## Ddx24 – ATP-dependent RNA helicase, Rattus norvegicus

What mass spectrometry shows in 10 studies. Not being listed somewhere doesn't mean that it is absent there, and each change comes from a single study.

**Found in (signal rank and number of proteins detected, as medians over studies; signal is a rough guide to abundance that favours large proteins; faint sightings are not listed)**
heart primordium: #1000 of 7200 (1 study)
primitive heart tube: #1500 of 7100 (1 study)
R28 cells: #1800 of 4200 (1 study)
INS-1 cells: #2400 of 5000 (1 study)
cultured neuronal cells: #3000 of 6300 (1 study)
INS-1E cells: #4200 of 10000 (1 study)
cardiomyocytes: #3500 of 5500 (1 study)
NR8383 cells: #3800 of 6000 (1 study)
neurointermediate lobe of pituitary: #4500 of 7400 (2 studies, 4300 to 4700)

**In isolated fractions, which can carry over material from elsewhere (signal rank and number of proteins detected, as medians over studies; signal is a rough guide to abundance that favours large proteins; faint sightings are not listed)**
INS-1E cells, nucleus: #1100 of 9300 (1 study)

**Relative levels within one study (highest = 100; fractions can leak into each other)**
fractions of INS-1E cells: nucleus 100, membranes 12, whole 10, cytoplasm 1

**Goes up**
neonatal rat ventricular myocytes in culture | Tbx18 transduction vs GFP transduction | 1.3-fold (n=5)

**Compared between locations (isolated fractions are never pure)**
Rattus norvegicus INS-1E cells | cytoplasm vs total lysate | 11-fold lower (n=3)
Rattus norvegicus INS-1E cells | nucleus vs total lysate | 9.3-fold higher (n=3)